Lama5 Laminin subunit alpha-5, Mus musculus

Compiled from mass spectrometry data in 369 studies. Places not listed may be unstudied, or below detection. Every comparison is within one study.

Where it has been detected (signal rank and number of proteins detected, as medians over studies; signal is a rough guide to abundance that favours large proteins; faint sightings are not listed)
• glomeruli	no. 13 of 9700 (1 study)
• kidney glomerulus	no. 38 of 8800 (1 study)
• middle cerebral artery	no. 27 of 1100 (1 study)
• lung fibroblasts	no. 93 of 7100 (1 study)
• cerebral microvessels	no. 67 of 2300 (1 study)
• glomerulus	no. 100 of 4200 (5 studies, 24 to 180)
• small mesenteric artery	no. 74 of 1100 (1 study)
• podocytes	no. 220 of 5500 (2 studies, 130 to 310)
• mesangial cells	no. 190 of 3500 (1 study)
• thoracic aorta	no. 290 of 7900 (1 study)
• cornea (Mus musculus with Homo sapiens)	no. 100 of 830 (1 study)
• intestinal smooth muscle	no. 110 of 960 (1 study)
• glomerular endothelial cells	no. 260 of 4000 (1 study)
• EpH4 cells	no. 210 of 1800 (1 study)
• colon (Mus musculus with Citrobacter rodentium)	no. 400 of 4700 (1 study)
• ileum	no. 370 of 3800 (2 studies, 190 to 550)
• lung endothelial cells	no. 210 of 900 (1 study)
• aorta	no. 440 of 4000 (4 studies, 130 to 3100)
• kidney tubules	no. 560 of 6100 (2 studies, 550 to 560)
• ML-1 cells	no. 620 of 7000 (1 study)
• cecum	no. 490 of 4200 (1 study)
• Hepa 1-6 cells	no. 680 of 7800 (1 study)
• LLC cells	no. 600 of 5500 (1 study)
• forebrain	no. 740 of 7600 (1 study)
• submandibular gland	no. 540 of 3900 (1 study)
• proximal colon	no. 700 of 5900 (1 study)
• iKras PDAC cells	no. 700 of 5100 (1 study)
• hepatoma cells	no. 920 of 8600 (1 study)
• intestinal villus	no. 320 of 1000 (1 study)
• alveolar type 2 cells	no. 660 of 3700 (1 study)
• superior mesenteric artery	no. 540 of 2400 (1 study)
• sciatic nerve	no. 810 of 5500 (6 studies, 460 to 1800)
• lung	no. 860 of 5800 (17 studies, middle half 190 to 1500)
• TtT/GF cells	no. 500 of 2000 (1 study)
• MEF cells	no. 840 of 5100 (1 study)
• distal colon	no. 960 of 6000 (1 study)
• sublingual gland	no. 790 of 3900 (1 study)
• back skin dermis	no. 560 of 1900 (1 study)
• cornea	no. 430 of 1000 (2 studies, 120 to 730)
• jejunum	no. 1000 of 5400 (3 studies, 480 to 2000)
• aortic root	no. 680 of 2400 (1 study)
• dorsal root ganglion	no. 1300 of 8800 (2 studies, 1100 to 1500)
• renal proximal tubule cells	no. 640 of 2000 (1 study)
• pulmonary artery smooth muscle cells	no. 680 of 2200 (1 study)
• stomach	no. 1300 of 7700 (3 studies, 1100 to 2500)
• skeletal muscle endothelial cells	no. 420 of 810 (1 study)
• skin	no. 1100 of 5400 (2 studies, 380 to 1900)
• intestinal crypt (Paneth cell-enriched)	no. 480 of 1000 (1 study)
• kidney	no. 1200 of 5700 (19 studies, middle half 610 to 1600)
• posterior presomitic mesoderm	no. 1400 of 7400 (1 study)
• heart endothelial cells	no. 460 of 820 (1 study)
• heart	no. 1000 of 3900 (27 studies, middle half 620 to 1400)
• cardiomyocytes	no. 1000 of 3900 (2 studies)
• neural stem cells	no. 1100 of 4000 (1 study)
• somites	no. 1500 of 7500 (1 study)
• embryo	no. 1300 of 5700 (1 study)
• LM3 cells	no. 1300 of 5800 (1 study)
• E0771 cells	no. 1300 of 6000 (1 study)
• anterior presomitic mesoderm	no. 1500 of 7500 (1 study)
• cecal submucosal edema	no. 810 of 2100 (1 study)
• lung tumor	no. 1300 of 5000 (2 studies, 110 to 2400)
• spinal cord	no. 1300 of 5300 (2 studies, 450 to 2200)
• colon	no. 1100 of 3400 (11 studies, middle half 660 to 2000)
• paw skin	no. 1500 of 6900 (2 studies, 1300 to 1800)
• peripheral nerve	no. 1000 of 2900 (1 study)
• lung neutrophils	no. 1200 of 3800 (1 study)
• colon epithelial cells	no. 1400 of 4700 (3 studies, 1200 to 5200)
• tibialis anterior muscle	no. 900 of 2000 (1 study)
• epididymal white adipose tissue	no. 1500 of 5500 (4 studies, 440 to 2400)
• head	no. 1600 of 5800 (1 study)
• adipose tissue	no. 1700 of 6500 (1 study)
• mIMCD-3 cells	no. 1500 of 5100 (2 studies)
• heart left ventricle	no. 1100 of 2900 (7 studies, 310 to 2900)
• pancreatic cancer cells	no. 1800 of 7100 (1 study)
• right atrium	no. 1600 of 5500 (2 studies, 980 to 2300)
• ear dermis	no. 990 of 2000 (1 study)
• spleen	no. 1800 of 6300 (6 studies, 820 to 3900)
• cardiac outflow tract	no. 1800 of 6200 (1 study)
• KP-1 cells	no. 1400 of 3600 (1 study)
• large intestine	no. 2000 of 7300 (1 study)
• fetal liver HSPCs	no. 1400 of 3800 (1 study)
• gonadal adipose tissue	no. 1900 of 6400 (1 study)
• abscess interface (Mus musculus with Staphylococcus aureus)	no. 1100 of 2200 (1 study)
• muscle	no. 1400 of 3500 (2 studies, 610 to 2300)
• spinal cord neural stem cells	no. 1800 of 5400 (1 study)
• right ventricle	no. 1700 of 4900 (3 studies, 1100 to 2500)
• lung adenocarcinoma cells	no. 1800 of 5500 (1 study)
• medial prefrontal cortex	no. 1200 of 2400 (1 study)
• cerebrospinal fluid	no. 1100 of 1900 (1 study)
• neural retina	no. 1800 of 5300 (1 study)
• gonadal white adipocytes	no. 2200 of 7600 (1 study)
• kidney abscess (Mus musculus with Staphylococcus aureus)	no. 1100 of 2100 (1 study)
• intestine	no. 1900 of 6000 (4 studies, 740 to 2800)
• MH22a cells	no. 2000 of 6300 (1 study)
• KPK cells	no. 1500 of 3700 (1 study)
• left ventricle	no. 1800 of 4800 (5 studies, 840 to 2500)
• hypothalamus	no. 1800 of 5100 (2 studies, 1700 to 1900)
• thalamus	no. 2400 of 8800 (1 study)
• visceral adipose tissue	no. 2100 of 6300 (2 studies, 1000 to 3300)
• skeletal muscle	no. 1600 of 3700 (6 studies, 790 to 3200)
• pancreas	no. 2400 of 7400 (2 studies, 1400 to 3300)
• embryonic fibroblasts	no. 2300 of 6800 (14 studies, middle half 1900 to 3600)
• primary myoblasts	no. 1800 of 4100 (1 study)
• peritoneal mast cells	no. 2000 of 4700 (1 study)
• brain endothelial cells	no. 1700 of 3700 (6 studies, 300 to 3800)
• small intestine	no. 2200 of 6000 (2 studies, 2000 to 2500)
• ovary	no. 2400 of 6900 (2 studies, 1000 to 3700)
• lung tumor-derived cells	no. 1300 of 2000 (1 study)
• left atrium	no. 2100 of 5300 (2 studies, 910 to 3300)
• subcutaneous adipose tissue	no. 2300 of 6200 (2 studies, 1200 to 3400)
• subcutaneous white adipose tissue	no. 2500 of 7100 (2 studies, 1800 to 3300)
• CGR8 cells	no. 2300 of 6000 (1 study)
• hippocampus	no. 2000 of 4500 (17 studies, middle half 1600 to 2800)
• brain	no. 2400 of 6000 (18 studies, middle half 1300 to 2900)
• induced regulatory T cells	no. 1900 of 3800 (1 study)
• heart infarct border zone	no. 1700 of 2900 (1 study)
• forepaw	no. 1900 of 3500 (1 study)
• liver-recruited macrophages	no. 2200 of 4600 (1 study)
• testis	no. 2600 of 6600 (2 studies, 2500 to 2700)
• liver	no. 2500 of 6000 (22 studies, middle half 1800 to 3800)
• brown adipose tissue	no. 2300 of 4700 (7 studies, 660 to 3300)
• gastruloids	no. 2400 of 5000 (1 study)
• bEnd.3 cells	no. 2400 of 5300 (2 studies, 1700 to 3200)
• striatum	no. 2900 of 7700 (2 studies, 1400 to 4500)
• C2C12 myotubes	no. 2500 of 5400 (2 studies, 2400 to 2600)
• lymph node fibroblastic reticular cells	no. 1800 of 2800 (1 study)
• thymus	no. 3000 of 7900 (2 studies, 2300 to 3700)
• prefrontal cortex	no. 2700 of 6200 (3 studies, 1700 to 3300)
• tendon	no. 2000 of 3600 (1 study)
• C2C12 cells	no. 2700 of 6100 (2 studies, 1800 to 3500)
• prostate	no. 2000 of 3100 (2 studies, 1700 to 2200)
• saliva	no. 1800 of 2700 (1 study)
• soleus muscle	no. 2500 of 4900 (4 studies, 2200 to 2700)
• cancer-associated fibroblasts	no. 2700 of 5500 (1 study)
• cerebral cortex	no. 2800 of 5600 (6 studies, 780 to 3100)
• primary neurons	no. 3500 of 9200 (1 study)
• AML12 cells	no. 2800 of 5800 (2 studies, 1600 to 4000)
• quadriceps muscle	no. 2400 of 4000 (3 studies, 920 to 3500)
• blastocyst	no. 2800 of 5100 (2 studies, 1600 to 3900)
• back skin	no. 2400 of 3600 (1 study)
• embryonic stem cells	no. 2800 of 5200 (19 studies, middle half 1900 to 3300)
• cortico-hippocampal neurons	no. 2500 of 4000 (1 study)
• cortical astrocytes	no. 3200 of 6500 (1 study)
• retina	no. 2700 of 4400 (3 studies, 1700 to 3400)
• muscle-tendon junction	no. 2400 of 3400 (1 study)
• pancreatic cancer organoids	no. 3000 of 5100 (1 study)
• cerebellum	no. 3300 of 6300 (4 studies, 2200 to 4400)
• tenocytes	no. 3300 of 6200 (1 study)
• cortical neurons	no. 4000 of 8600 (1 study)
• neuroblastoma tumor	no. 4000 of 8200 (2 studies, 3500 to 4500)
• astrocytes	no. 3500 of 6200 (1 study)
• kidney medullary cells	no. 2900 of 4200 (1 study)
• diaphragm	no. 3500 of 6100 (1 study)
• pluripotent stem cells	no. 4000 of 7000 (1 study)
• fibroblasts	no. 4300 of 7900 (1 study)
• pancreatic islets	no. 3800 of 5500 (1 study)
• mini-oocytes	no. 4100 of 6000 (1 study)
• NSC-34 cells	no. 4200 of 6300 (1 study)
• mammary xenograft tumor (Homo sapiens with Mus musculus)	no. 5100 of 8100 (1 study)
• hippocampal graft (Homo sapiens with Mus musculus)	no. 5100 of 7600 (1 study)

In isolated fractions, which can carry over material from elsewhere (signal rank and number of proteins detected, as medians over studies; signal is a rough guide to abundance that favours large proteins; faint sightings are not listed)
• pancreatic ductal adenocarcinoma cells, integrin adhesion complexes	no. 3 of 420 (1 study)
• dermal microvascular endothelial cells, extracellular vesicles	no. 13 of 3300 (1 study)
• placenta, extracellular vesicles	no. 9 of 1200 (1 study)
• 8661 pancreatic cancer cells, culture medium	no. 15 of 2600 (1 study)
• kidney, decellularized extracellular matrix	no. 8 of 110 (1 study)
• pancreatic cancer cells, culture medium	no. 57 of 2800 (1 study)
• lung, integral membranes	no. 54 of 2200 (1 study)
• reprogrammed hepatocytes, culture medium	no. 50 of 1700 (1 study)
• liver, decellularized extracellular matrix	no. 12 of 87 (1 study)
• C2C12 cells, extracellular vesicles	no. 37 of 540 (1 study)
• SCLC cells, extracellular vesicles	no. 79 of 2300 (1 study)
• pancreas, extracellular matrix-enriched fraction	no. 61 of 1200 (1 study)
• pancreas, soluble fraction	no. 110 of 4000 (1 study)
• iKras PDAC cells, RNA-bound proteins (OOPS interface)	no. 84 of 2200 (1 study)
• pancreas, extracellular matrix	no. 28 of 200 (1 study)
• 9091 pancreatic cancer cells, culture medium	no. 100 of 2700 (1 study)
• brain endothelial cells, culture medium	no. 89 of 2000 (1 study)
• liver, extracellular matrix	no. 110 of 2800 (1 study)
• pancreatic cancer cell lines, culture medium	no. 67 of 650 (1 study)
• Matrigel, extracellular matrix	no. 58 of 460 (1 study)
• MC38 cells, culture medium	no. 110 of 1800 (1 study)
• urinary bladder, integral membranes	no. 120 of 1800 (1 study)
• heart, decellularized extracellular matrix	no. 160 of 2600 (1 study)
• Engelbreth-Holm-Swarm sarcoma, extracellular matrix	no. 120 of 1600 (1 study)
• prostate dorsolateral lobe, extracellular matrix	no. 110 of 1200 (1 study)
• prostate organoids, culture medium	no. 57 of 310 (1 study)
• embryonic stem cells, acid-extracted histones	no. 53 of 260 (1 study)
• embryonic fibroblasts, cell surface	no. 79 of 570 (1 study)
• embryonic fibroblasts, culture medium	no. 190 of 2200 (2 studies, 180 to 210)
• spinal cord, insoluble fraction	no. 300 of 3800 (1 study)
• lung, extracellular vesicles	no. 260 of 2600 (1 study)
• Renca cells, extracellular vesicles	no. 150 of 840 (1 study)
• lung, nuclear extract	no. 460 of 7400 (1 study)
• heart, membranes	no. 390 of 4900 (1 study)
• brain and spinal cord, myelin	no. 420 of 4400 (1 study)
• astrocytes, culture medium	no. 370 of 3400 (1 study)
• lung, insoluble fraction	no. 340 of 2000 (1 study)
• heart left ventricle, soluble fraction	no. 740 of 5500 (1 study)
• brain microvessels, microvascular fragments	no. 950 of 9100 (1 study)
• adipocytes, extracellular vesicles	no. 430 of 1800 (1 study)
• embryonic stem cells, mitotic chromosomes	no. 660 of 3100 (1 study)
• lung, soluble fraction	no. 540 of 1900 (1 study)
• gonadal white adipocytes, culture medium	no. 1100 of 6900 (1 study)
• epiblast stem cells, chromatin	no. 840 of 4000 (1 study)
• embryonic stem cells, nucleus	no. 870 of 4200 (1 study)
• cancer-associated fibroblasts, culture medium	no. 830 of 3400 (1 study)
• brain endothelial cells, extracellular vesicles	no. 1100 of 4900 (1 study)
• mesothelial cells, membranes	no. 1700 of 6000 (1 study)
• small intestinal epithelial cells, membranes	no. 1900 of 6400 (1 study)
• kidney, nuclear extract	no. 2000 of 7200 (1 study)
• cerebral cortex, synaptoneurosomes	no. 2500 of 8600 (1 study)

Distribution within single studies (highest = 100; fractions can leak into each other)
• kidney 100, brain 24, liver 16
• intestinal smooth muscle 100, intestinal villus 44, intestinal crypt (Paneth cell-enriched) 24
• kidney 100, brain 27, liver 26
• lung 100, stomach 33, heart 24, kidney 21, down to spleen 10
• sciatic nerve 100, paw skin 47, dorsal root ganglion 41, dorsal spinal cord 19
• fractions of 4T1 cells: small extracellular vesicles 100, motile vesicles 97, 2800 g pellet 21, blebbisomes 16, down to large extracellular vesicles 11

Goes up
• day 15 vs day 13, in amniotic fluid of mouse fetuses: 4-fold (n=3)
• high-fat diet vs normal chow diet, in aorta arch of adult male Ldlr-/- mice: 1.6-fold (n=5)
• blastocyst vs full-grown oocyte, in blastocysts from C57BL/6J female x PWK/PhJ male mice, cultured in vitro from 8-cell embryos vs full-grown oocytes of C57BL/6J female mice: quantified only in Blastocyst (n=2)
• Compound 27 Elovl1 inhibitor (5 days) vs vehicle, in cytoplasmic fraction of bone marrow cells from INR leukemic mice co-cultured with bone marrow endothelial cells: 2.7-fold (n=3)
• Compound 27 Elovl1 inhibitor (7 days) vs vehicle, in membrane fraction of bone marrow cells from INR leukemic mice co-cultured with bone marrow endothelial cells: 2.2-fold (n=3)
• CD3/CD28 activation for 24 h vs non-stimulated, empty vector, in primary CD4+ T cells from mice transduced with an empty vector: quantified only in Control 24 h (n=4)
• CD3/CD28 activation for 48 h vs non-stimulated, empty vector, in primary CD4+ T cells from mice transduced with an empty vector: quantified only in Control 48 h (n=4)
• pexidartinib (PLX3397) microglia depletion vs untreated control, in cerebrospinal fluid of 3-month-old C57BL/6J mice: 1.6-fold (n=9)
• treated vs untreated, in distal colon of mice: 1.9-fold (n=8)
• 48 h of epiblast-like cell induction vs untreated, in mouse embryonic stem cells (E14TG2a) differentiated towards epiblast-like cells: 8.1-fold (n=4)
• 72 h of epiblast-like cell induction vs untreated, in mouse embryonic stem cells (E14TG2a) differentiated towards epiblast-like cells: 8.4-fold (n=4)
• serum/LIF steady state vs 2iL ground state, in mouse E14Tg2a embryonic stem cells: quantified only in SL steady state (n=3)
• epiblast-like stem cells (72 h) vs 2iL ground state, in mouse E14Tg2a embryonic stem cells: quantified only in EpiLSC (n=3)
• 2iL to serum/LIF for 1 day vs 2iL, in mouse E14Tg2a embryonic stem cells: quantified only in SL day 1 (n=3)
• 2iL to serum/LIF for 3 days vs 2iL, in mouse E14Tg2a embryonic stem cells: quantified only in SL day 3 (n=3); this study has 2 more such comparisons
• mTOR inhibitor (48 h) vs untreated, in mouse E14 embryonic stem cells: 1.7-fold (n=3)
• Lsd1 knockout vs wild type, in mouse CCE embryonic stem cells: 1.6-fold (n=4)
• 96 h vs 0 h, in mouse embryonic stem cell-derived gastruloids: 1.9-fold (n=3)
• 120 h vs 0 h, in mouse embryonic stem cell-derived gastruloids: 1.9-fold (n=3)
• 0.3 µM remdesivir plus 6 µM ivermectin vs infected DMSO control, in mouse H2.35 liver epithelial cells: 4.1-fold (n=3)
• 10 µM remdesivir vs infected DMSO control, in mouse H2.35 liver epithelial cells: 2.5-fold (n=3)
• remdesivir plus ivermectin vs 0.3 µM remdesivir alone, both infected, in mouse H2.35 liver epithelial cells: 3.3-fold (n=3)
• remdesivir plus ivermectin vs 6 µM ivermectin alone, both infected, in mouse H2.35 liver epithelial cells: 2-fold (n=3)
• heterozygous Chchd10 mutant knock-in vs wild type, in heart tissue of mice: 1.5-fold (n=4)
• aged (24 months) vs young (2 months), in decellularized extracellular matrix of heart tissue from mice: 1.5-fold (n=3)
• Rbm20-R636Q homozygous (DCM) vs wild type, both given PBS, in hearts of mice: 1.4-fold (n=4)
• unilateral ureteral obstruction vs sham operation, in kidney of adult mice: 2.3-fold (n=5)
• Slc33a1 knockout with empty vector vs Slc33a1 cDNA add-back, in Slc33a1 knockout KPK mouse lung cancer cells: 3-fold (n=3)
• MYC-driven hepatocellular carcinoma (MYC on) vs normal liver (MYC off), in liver of LAP-tTA/tetO-MYC mice: 2.2-fold (n=9)
• hepatocyte Tsc1 knockout vs wild type, in livers of adult female mice after 24 h fasting: 1.5-fold (n=4)
• Ndufs4 knockout vs non-targeting control, in allograft tumors of mouse melanoma cells grown in C57BL/6 mice: 1.8-fold (n=4)
• 8F mini-oocytes (day 21) vs in vivo fully grown oocytes, in oocyte-like cells (mini-oocytes) induced in culture from mouse embryonic stem cells vs fully grown oocytes collected from ovaries of mice: 2-fold (n=3)
• RNF185 shRNA knockdown vs empty pLKO vector control, in mouse prostate cancer MPC3 cells: quantified only in RNF185 knockdown (n=3)
• cerulein-induced acute pancreatitis vs sham, in pancreas of mice: 1.7-fold (n=6)
• 14-week-old vs 4-week-old females, in sciatic nerve of C57BL/6J mice: 2.4-fold (n=3)
• old vs young, in back skin of mice: 1.4-fold (n=4)
• exercise training vs sedentary, in triceps muscle of mice: 2.9-fold (n=5)

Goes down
• trametinib plus nintedanib (3 days) vs untreated, in secreted proteins in concentrated culture supernatant of mouse 9091 pancreatic cancer cells: 3.7-fold (n=3)
• trametinib plus nintedanib (7 days) vs untreated, in secreted proteins in concentrated culture supernatant of mouse 9091 pancreatic cancer cells: 3.3-fold (n=3)
• Zbed6 knockout vs wild type, in C2C12 mouse myoblast cells: 1.7-fold
• FOXK1 overexpression vs empty vector, both activated with CD3/CD28 for 48 h, in primary CD4+ T cells from mice transduced with a Foxk1 vector vs primary CD4+ T cells from mice transduced with an empty vector: 2-fold (n=4)
• DSS colitis day 80 vs healthy, in decellularized extracellular matrix of colon from mice: 1.5-fold (n=5)
• 200 nM halofuginone (5 h) vs untreated, in eIF2α A/A cells, in mouse embryonic fibroblasts with non-phosphorylatable eIF2α (S51A, A/A): 1.6-fold (n=2)
• Dmxl1 and Dmxl2 double knockout vs control sgRNA, in conditioned Opti-MEM medium (secretome) of doxycycline-induced Cas9 mouse embryonic fibroblasts: 3.7-fold (n=5)
• XO vs XX wild type, in female 1.8 XX mouse embryonic stem cells: 1.7-fold (n=6)
• wild-type LSD1 rescue vs Lsd1 knockout, in mouse CCE embryonic stem cells: 1.7-fold (n=4)
• catalytic-mutant LSD1 (A540E/K662A) rescue vs Lsd1 knockout, in mouse CCE embryonic stem cells: 1.6-fold (n=4)
• 4 weeks high-fat diet then 4 weeks chow vs 8 weeks regular chow, in epididymal visceral white adipose tissue of mice: 1.8-fold (n=5)
• Ctu1 knockout vs control, both with 50 nM rapamycin, in mouse EPP2 pancreatic cancer cells with doxycycline-induced Cas9: 1.8-fold (n=5)
• Elp3 knockout vs control, both with 50 nM rapamycin, in mouse EPP2 pancreatic cancer cells with doxycycline-induced Cas9: 1.5-fold (n=5)
• 48 h vs 0 h, in mouse embryonic stem cell-derived gastruloids: 2.3-fold (n=3)
• medium from Atg7 knockout adipocytes vs medium from wild type adipocytes, both on high-fat diet, in medium conditioned for 24 h by gonadal white adipose tissue adipocytes from high-fat-diet-fed mice: 4.1-fold (n=4)
• MHV-A59 infection vs uninfected, both with DMSO vehicle, in mouse H2.35 liver epithelial cells: 3.3-fold (n=3)
• wild-type Citrobacter rodentium infection vs uninfected, in intestinal epithelial cells isolated from the colon of mice: 1.4-fold (n=2)
• 4 weeks vs 1 week of age, in kidney of C57BL/6J mice: 3.3-fold (n=10)
• ethanol vs untreated, in wild-type cells, in mouse kidney medullary (KM) cells: 3.2-fold (n=3)
• ethanol vs untreated, in Bbs4 knockout cells, in mouse kidney medullary (KM) cells: 4.1-fold (n=3)
• 32 °C vs 37 °C, both in 350 mOsm/l medium, in quiescent primary lung fibroblasts from mice, grown to confluence in culture: 1.3-fold (n=2)
• BB94 vs DMSO, in conditioned medium of cultured pancreatic cancer cells derived from KPCP mouse tumors: 2.2-fold (n=3)

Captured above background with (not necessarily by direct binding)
• BirA*-PDLIM5 proximity labelling vs BirA* control, in streptavidin pull-downs of biotinylated proteins from mouse im-PSC-C2 pancreatic fibroblasts: 3.4-fold (n=3)
• BirA*-PINCH proximity labelling vs BirA* control, in streptavidin pull-downs of biotinylated proteins from mouse im-PSC-C2 pancreatic fibroblasts: 3.4-fold (n=3)
• BirA*-α-parvin proximity labelling vs BirA* control, in streptavidin pull-downs of biotinylated proteins from mouse im-PSC-C2 pancreatic fibroblasts: 3.4-fold (n=3)
• ECM enrichment vs non-enriched lysate, in lung tissue of mice: 2.3-fold (n=6, technical repeats)

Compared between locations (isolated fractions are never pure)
• MoVes vs large EVs, in extracellular vesicles from mouse 4T1 breast cancer cells: 7.8-fold higher (n=3)
• brain capillary fraction vs whole brain lysate, in Mus musculus: 6.6-fold higher (n=4)
• isolated brain endothelial cells vs full brain tissue, in Mus musculus: 41-fold higher (n=4)
• dorsal spinal cord vs dorsal root ganglia, in Mus musculus: 2.1-fold lower (n=6)
• crypt region (Paneth cell-enriched) vs smooth muscle, in laser-capture microdissected regions of mouse small intestine: 4.1-fold lower (n=3)
• kidney vs brain, in Mus musculus: 4.1-fold higher (n=2)
• kidney vs brain, in Mus musculus: 3.6-fold higher (n=2)
• kidney vs liver, ZT4, in Mus musculus nuclear extract: 8.4-fold higher (n=3)
• kidney vs liver, ZT7, in Mus musculus nuclear extract: 22-fold higher (n=3)
• kidney vs liver, ZT10, in Mus musculus nuclear extract: 4.2-fold higher (n=3)
• left atrium vs left ventricle, in heart tissue of mice: 1.9-fold lower (n=3)
• liver vs brain, in Mus musculus: 1.5-fold lower (n=2)
• lung vs liver, ZT7, in Mus musculus nuclear extract: 28-fold higher (n=3)
• lung vs liver, ZT10, in Mus musculus nuclear extract: 110-fold higher (n=3)
• epithelial cell-enriched fraction vs whole jejunum tissue, in Mus musculus: 2.1-fold lower (n=9)

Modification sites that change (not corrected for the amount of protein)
• T3297 O-GalNAc glycosylation (Q61001): Galnt3 knockout vs wild type, in submandibular gland of six-month-old male mice: 1.6-fold higher (n=2)